Saccharomyces cerevisiae ATG17 Autophagy-related protein 17

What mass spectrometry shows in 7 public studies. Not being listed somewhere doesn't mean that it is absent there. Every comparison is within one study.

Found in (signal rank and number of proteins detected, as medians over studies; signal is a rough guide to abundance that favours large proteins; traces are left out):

- cultured cells | rank 2100 of 3900 (4 studies, 850 to 2700)

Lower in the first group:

- Saccharomyces cerevisiae BY4741 rrp6 deletion cells vs Saccharomyces cerevisiae BY4741 wild-type cells; rrp6 deletion vs wild type, both naive: 1.6-fold (n=4)
- whole cells of Saccharomyces cerevisiae strain BY4741; oleate vs glucose as carbon source: quantified only in glucose (n=4)

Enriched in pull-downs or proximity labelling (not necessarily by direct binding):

- anti-GFP pull-downs from phosphate-starved (8 h) Saccharomyces cerevisiae cells; Atg1-3GFP pull-down vs GFP alone: quantified only in Atg1-GFP (n=4)
- anti-GFP pull-downs from phosphate-starved (8 h) Saccharomyces cerevisiae cells; Atg11-3GFP pull-down vs GFP alone: quantified only in Atg11-GFP (n=4)
- anti-GFP pull-downs from phosphate-starved (8 h) Saccharomyces cerevisiae cells; Atg1-3GFP pull-down in atg11 deletion cells vs GFP alone: quantified only in Atg1-GFP in atg11 deletion (n=4)
- anti-GFP pull-downs from phosphate-starved Saccharomyces cerevisiae cells; GFP-Atg11 pull-down vs GFP alone: 240-fold (n=4)